== PPP2R5A (Serine/threonine-protein phosphatase 2A 56 kDa regulatory subunit alpha isoform), Homo sapiens (entries 1 to 239 of 479) ==

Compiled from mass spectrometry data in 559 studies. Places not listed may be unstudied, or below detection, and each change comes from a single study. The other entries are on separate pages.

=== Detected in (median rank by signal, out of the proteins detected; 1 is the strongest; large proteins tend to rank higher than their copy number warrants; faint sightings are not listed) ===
- mammary xenograft tumor (Homo sapiens with Mus musculus) | #850 of 8100 (1 study)
- AGS cells | #770 of 5300 (3 studies, 760 to 3600)
- neutrophils | #750 of 2900 (5 studies, 620 to 970)
- cultured adipocytes | #1100 of 6000 (1 study)
- blood platelets | #890 of 3700 (2 studies, 880 to 900)
- sputum | #810 of 2600 (1 study)
- heart left ventricle | #1200 of 5500 (3 studies, 1100 to 1700)
- left atrial appendage | #770 of 2200 (1 study)
- MUTZ-3 cells | #1100 of 4200 (1 study)
- blood neutrophils | #1000 of 3500 (10 studies, middle half 880 to 1100)
- renal proximal tubular epithelial cells | #1600 of 7500 (1 study)
- urothelial cells (Homo sapiens with BK polyomavirus) | #1700 of 7500 (1 study)
- urothelial cells | #1700 of 7500 (1 study)
- renal proximal tubular epithelial cells (Homo sapiens with BK polyomavirus) | #1700 of 7500 (1 study)
- interventricular septum | #1500 of 5400 (1 study)
- sperm | #1500 of 5000 (5 studies, 1100 to 1800)
- OCI-Ly1 cells | #1900 of 7900 (1 study)
- MEL202 R625G-DEG cells | #1900 of 7900 (1 study)
- placenta barrier model | #1800 of 7000 (1 study)
- anus | #1100 of 2600 (1 study)
- platelets | #1300 of 3500 (5 studies, 1200 to 2000)
- iPSC-derived retinal pigment epithelium | #2000 of 7600 (1 study)
- pancreatic stroma | #1700 of 5300 (1 study)
- intestinal epithelial cell monolayers | #1800 of 5500 (1 study)
- BT-20 cells | #1900 of 6000 (2 studies, 1700 to 2000)
- right ventricle myocardium | #1200 of 2600 (1 study)
- adipocytes | #1500 of 3700 (2 studies, 640 to 2300)
- skin organoid epidermis | #2100 of 7100 (1 study)
- skeletal muscle fibers | #1200 of 2400 (1 study)
- right atrial appendage | #1600 of 3900 (1 study)
- A549 cells (Homo sapiens with Simian adenovirus Y25 with Severe acute respiratory syndrome coronavirus 2) | #2000 of 6400 (1 study)
- iPSC-derived cardiomyocytes | #2000 of 6000 (5 studies, 1300 to 3600)
- femoral artery | #1500 of 3600 (1 study)
- CD4+CCR6+ T cells | #1800 of 5000 (1 study)
- soleus muscle | #1800 of 4700 (2 studies, 1300 to 2300)
- temporal cortex | #1800 of 4800 (2 studies, 1500 to 2100)
- stem cell-derived cardiomyocyte aggregates | #1700 of 4000 (1 study)
- left ventricle myocardium | #1400 of 2700 (2 studies, 1300 to 1500)
- TT cells | #2400 of 8100 (1 study)
- nasal mucosa | #1700 of 4000 (1 study)
- prostate | #1800 of 4700 (2 studies, 1400 to 2200)
- colon goblet cells | #2200 of 6800 (1 study)
- skeletal muscle | #1500 of 3000 (9 studies, middle half 1300 to 1500)
- intermediate monocytes | #1700 of 4100 (1 study)
- mammary epithelial and breast cancer cell lines | #1800 of 4300 (1 study)
- adipose tissue mast cells | #1500 of 3000 (1 study)
- cervical squamous cell carcinoma cells | #2200 of 6300 (1 study)
- low-density neutrophils | #1600 of 3200 (1 study)
- lung | #2100 of 5800 (5 studies, 1600 to 3000)
- iPSC-derived cardioids | #1900 of 4600 (1 study)
- heart | #1800 of 4300 (2 studies, 1500 to 2100)
- induced hepatocytes | #2100 of 5900 (1 study)
- left ventricle | #2000 of 5000 (5 studies, 1500 to 2300)
- retinal pigment epithelium | #2400 of 7100 (1 study)
- skin mast cells | #1600 of 2900 (1 study)
- spleen | #1700 of 3200 (1 study)
- KM12L4a cells | #2200 of 5600 (1 study)
- MDA-MB-415 cells | #1900 of 4000 (1 study)
- T47D cells | #2200 of 5200 (6 studies, 1600 to 2800)
- left atrium | #2200 of 5300 (1 study)
- SNU-423 cells | #2400 of 6600 (1 study)
- HaCaT cells (Homo sapiens with Human alphaherpesvirus 1) | #2300 of 5800 (1 study)
- MCF7 and T47D cells | #2600 of 7400 (1 study)
- synovial membrane | #2600 of 7000 (1 study)
- frontal cortex | #2300 of 5500 (2 studies)
- breast tumor | #2400 of 5800 (2 studies, 1900 to 2800)
- intestinal organoid monolayers (Homo sapiens with microbial community) | #2500 of 6300 (1 study)
- Caco-2 cells (Homo sapiens with Severe acute respiratory syndrome coronavirus 2) | #2500 of 6300 (2 studies, 1900 to 3100)
- HFFF-TERT fibroblasts (Homo sapiens with Human betaherpesvirus 5) | #2800 of 7800 (1 study)
- SK-BR-3 cells | #2100 of 4400 (2 studies, 1400 to 2800)
- LS180 cells | #3300 of 11000 (1 study)
- LNCaP AI cells | #2600 of 6700 (1 study)
- skin | #2300 of 5200 (3 studies, 1900 to 2400)
- cardiac organoids | #2300 of 5000 (2 studies, 1800 to 2700)
- OECM-1 cells | #2600 of 6700 (1 study)
- brainstem | #2100 of 4000 (1 study)
- honeycomb cyst airway | #1900 of 3500 (1 study)
- SK-MEL-28 cells | #3400 of 11000 (1 study)
- middle temporal gyrus | #1900 of 3200 (1 study)
- placenta | #1700 of 2500 (1 study)
- gingival crevicular fluid (Homo sapiens with microbial community) | #1600 of 2500 (1 study)
- HaCaT cells | #3000 of 8400 (3 studies, 2200 to 4000)
- peripheral blood mononuclear cells | #2600 of 6100 (4 studies, 2000 to 3300)
- Ramos cells | #2500 of 5500 (4 studies, 1900 to 3000)
- patient-derived tumoroids | #2700 of 6600 (1 study)
- memory T cells | #2500 of 5500 (1 study)
- GSC456 glioblastoma stem cells | #2800 of 7000 (1 study)
- blood | #2000 of 3400 (1 study)
- KURAMOCHI cells | #2400 of 5100 (1 study)
- exocrine pancreas parenchyma | #2600 of 5900 (1 study)
- cardiac microtissue | #1900 of 3300 (1 study)
- subcutaneous adipose tissue | #2300 of 4800 (2 studies, 2100 to 2600)
- DLD-1 cells | #3200 of 8900 (3 studies, 2400 to 4500)
- organotypic epidermis | #2800 of 6700 (1 study)
- microglia | #2900 of 7200 (1 study)
- D283 Med cells | #3300 of 9600 (1 study)
- right atrium | #2500 of 5200 (2 studies, 2400 to 2600)
- jejunal enterocytes | #2700 of 6200 (1 study)
- esophagus | #2600 of 5800 (3 studies, 1700 to 3100)
- colon organoids | #2900 of 7500 (1 study)
- sensorimotor cortex | #1900 of 3200 (1 study)
- SNU-387 cells | #2700 of 6300 (2 studies, 1600 to 3900)
- NB4 cells | #2200 of 3800 (1 study)
- Hep3B2.1-7 cells | #2800 of 6600 (1 study)
- MV4-11 cells | #3000 of 7400 (3 studies, 2100 to 4500)
- myocardium | #1900 of 2800 (1 study)
- SW1463 cells | #3200 of 8600 (1 study)
- articular chondrocytes | #3000 of 7200 (1 study)
- AML blasts | #2500 of 5000 (1 study)
- fibroblasts (Homo sapiens with Murine respirovirus) | #3000 of 7300 (1 study)
- kidney | #2200 of 3900 (1 study)
- peripheral blood leukemia cells | #2600 of 5600 (3 studies, 2600 to 3800)
- UPMM3 cells | #2000 of 3200 (1 study)
- head and neck squamous cell carcinoma tumor | #3400 of 9200 (1 study)
- colorectal tumor | #3200 of 8000 (2 studies, 2100 to 4200)
- transplanted colon organoids | #2400 of 4700 (1 study)
- OVSAHO cells | #2500 of 5000 (1 study)
- lymphoma cell lines | #3400 of 9100 (1 study)
- NB1 cells | #3300 of 8300 (2 studies, 3200 to 3400)
- tonsil | #2500 of 5000 (1 study)
- MDA-MB-468 cells | #2900 of 6700 (3 studies, 2300 to 3800)
- K562 cells | #2900 of 6500 (18 studies, middle half 2500 to 3700)
- bone marrow plasma cells | #2800 of 5900 (1 study)
- MCF10A cells | #3000 of 6800 (6 studies, 2200 to 4800)
- skin-derived mast cells | #2300 of 4100 (1 study)
- jejunal enteroids | #3000 of 6700 (1 study)
- LM3 cells | #2600 of 5300 (1 study)
- liver | #2600 of 5100 (11 studies, middle half 2400 to 3000)
- SW620 cells | #3100 of 7200 (2 studies, 3000 to 3200)
- BT-549 cells | #2800 of 5900 (2 studies, 2400 to 3100)
- monocytes | #2100 of 3400 (2 studies, 1900 to 2300)
- Calu-3 cells (Homo sapiens with Severe acute respiratory syndrome coronavirus 2) | #3100 of 7400 (4 studies, 2400 to 3400)
- oral squamous cell carcinoma | #2500 of 4600 (1 study)
- colorectal cancer organoids | #2900 of 6200 (3 studies, 1600 to 3000)
- Caco-2 cells | #3000 of 6800 (3 studies, 2900 to 3700)
- germinal vesicle oocytes | #2800 of 6000 (1 study)
- 1321N1 cells | #3800 of 11000 (1 study)
- pleura | #2800 of 5500 (1 study)
- bronchoalveolar lavage fluid | #2500 of 4600 (1 study)
- medulla oblongata | #2000 of 2900 (1 study)
- mesangial cells | #3100 of 6800 (1 study)
- BT-474 cells | #2900 of 5800 (4 studies, 2500 to 3700)
- pancreatic tumor | #3400 of 8200 (2 studies, 2600 to 4200)
- brain | #2700 of 5100 (3 studies, 1500 to 3800)
- HEK293 Flp-In cells | #3400 of 8400 (1 study)
- differentiated neural progenitor cells | #2900 of 5900 (1 study)
- liver metastasis | #3200 of 7000 (1 study)
- A2780 cells | #3200 of 7300 (3 studies, 2900 to 4600)
- ovarian clear cell carcinoma cells | #3000 of 6100 (1 study)
- pancreatic cancer cells | #3200 of 7000 (2 studies, 3000 to 3400)
- NALM-6 cells | #3400 of 8100 (1 study)
- KM12SM cells | #3100 of 6700 (1 study)
- foreskin fibroblasts | #3600 of 9000 (1 study)
- enteroids | #3000 of 6300 (1 study)
- monocyte-derived macrophages | #2900 of 5800 (2 studies, 2200 to 3700)
- Panc 10.05 cells | #2800 of 5500 (1 study)
- jejunal mucosa | #3100 of 6400 (1 study)
- monocyte-derived mature dendritic cells | #2400 of 3800 (1 study)
- GP2d cells | #3000 of 6200 (1 study)
- Purkinje cells | #2300 of 3400 (1 study)
- trophectoderm-like cells | #3600 of 8600 (1 study)
- NCI-H660 cells | #3800 of 9500 (1 study)
- cancer-associated fibroblasts | #3200 of 6700 (2 studies, 3100 to 3200)
- carotid atherosclerotic plaque | #2600 of 4400 (1 study)
- CD34+ bone marrow cells | #2500 of 4100 (1 study)
- ileum | #2300 of 3500 (1 study)
- thoracic aorta | #3200 of 6800 (1 study)
- cholangiocytes | #3400 of 7500 (1 study)
- endothelial colony forming cells | #3600 of 8300 (1 study)
- RCC4 cells | #3100 of 6300 (1 study)
- HUVEC-CS cells | #3000 of 5900 (1 study)
- osteoblasts | #3300 of 7100 (1 study)
- Jurkat cells | #3300 of 7100 (10 studies, middle half 2800 to 3900)
- skin fibroblasts | #2800 of 4900 (2 studies, 2500 to 3000)
- colon mucosa | #2700 of 4600 (2 studies)
- embryoid bodies | #2700 of 4700 (1 study)
- naive T cells | #2900 of 5400 (1 study)
- bone marrow mesenchymal stem cells | #3400 of 7100 (1 study)
- cerebral cortex | #3100 of 6200 (2 studies, 3100 to 3200)
- prostate cancer organoids | #3400 of 7100 (1 study)
- liver endothelial cells | #3700 of 8400 (1 study)
- fibroblasts | #3000 of 5700 (4 studies, 2900 to 4200)
- mobilized peripheral blood CD34+ cells | #3700 of 8300 (1 study)
- leukemic stem/progenitor cells | #3600 of 7800 (1 study)
- Calu-3 cells | #3500 of 7400 (2 studies, 3300 to 3600)
- cerebral organoids | #3600 of 7800 (1 study)
- OVCAR-8 cells | #3300 of 6600 (1 study)
- SKOV3-IP1 cells | #3200 of 6300 (1 study)
- A431 cells | #3600 of 7900 (1 study)
- umbilical vein endothelial cells | #3100 of 5900 (3 studies, 1600 to 4200)
- MCF-7 cells | #3500 of 7300 (12 studies, middle half 2400 to 4100)
- HT-29 cells | #3700 of 8300 (4 studies, 580 to 4300)
- LS1034 cells | #3600 of 7900 (1 study)
- KM12 cells | #3300 of 6700 (1 study)
- T cells | #2800 of 4800 (4 studies, 2800 to 3200)
- substantia nigra | #2900 of 5000 (2 studies, 2500 to 3300)
- THP-1 macrophages | #3000 of 5500 (5 studies, 1700 to 4300)
- H441 cells | #3600 of 7700 (2 studies, 3000 to 4300)
- lung tumor | #3300 of 6600 (3 studies, 3200 to 4000)
- IGROV1 cells | #3000 of 5200 (1 study)
- Flp-In T-REx 293 cells | #3800 of 8300 (1 study)
- A549 cells (Homo sapiens with Influenza A virus) | #3800 of 8600 (3 studies, 2900 to 4000)
- SNU-C5 cells (Homo sapiens with Escherichia coli) | #4000 of 9100 (1 study)
- LS174T cells | #3200 of 6000 (1 study)
- embryonic stem cells | #3800 of 8100 (4 studies, 2400 to 5200)
- pheochromocytoma cells | #2500 of 3600 (1 study)
- COR-L24 cells | #3800 of 8500 (1 study)
- MRC-5 cells | #3200 of 5900 (1 study)
- HPAC cells | #3300 of 6100 (1 study)
- dermal fibroblasts | #3300 of 6100 (4 studies, 3100 to 3900)
- prefrontal cortex | #3900 of 8500 (1 study)
- JHOC-5 cells | #3500 of 6900 (2 studies, 3000 to 4000)
- thyroid gland | #2700 of 4100 (2 studies)
- SiHa cells (Homo sapiens with Human papillomavirus type 16) | #2600 of 3900 (1 study)
- PSN1 cells | #4000 of 8900 (1 study)
- PC-3 cells | #3500 of 6900 (7 studies, 2500 to 4100)
- iPSC-derived cardiac cells | #3500 of 6800 (1 study)
- white matter | #3500 of 6900 (1 study)
- SW480 cells | #3800 of 8200 (4 studies, 3500 to 5600)
- SKM-1 cells | #3300 of 6000 (1 study)
- MOLT-4 cells | #3300 of 6100 (1 study)
- MOLM-13 cells | #3700 of 7600 (2 studies, 3500 to 4000)
- OV81.2 cells | #3600 of 7200 (1 study)
- LGG275 astrocytoma cells | #3100 of 5300 (1 study)
- pelvis | #3100 of 5400 (1 study)
- cardiac endothelial cells | #3900 of 8400 (1 study)
- occipital artery | #2800 of 4200 (1 study)
- A-498 cells | #3700 of 7400 (1 study)
- MM6 cells | #3300 of 5900 (1 study)
- HCT-15 cells | #3200 of 5400 (1 study)
- DU145 cells | #3400 of 6200 (2 studies, 3300 to 3500)
- myotubes | #3000 of 4800 (1 study)
- rectal cancer | #2700 of 4000 (1 study)
- HFFF-TERT fibroblasts (Homo sapiens with human cytomegalovirus) | #3300 of 5800 (1 study)
- colorectal adenoma | #3100 of 5200 (2 studies, 2900 to 3400)
- OCI-AML2 cells | #3100 of 5200 (2 studies, 2600 to 3700)
- kidney endothelial cells | #4000 of 8500 (1 study)
- ARPE-19 cells | #4000 of 8300 (1 study)
- exocrine pancreas | #3300 of 5800 (2 studies, 3100 to 3500)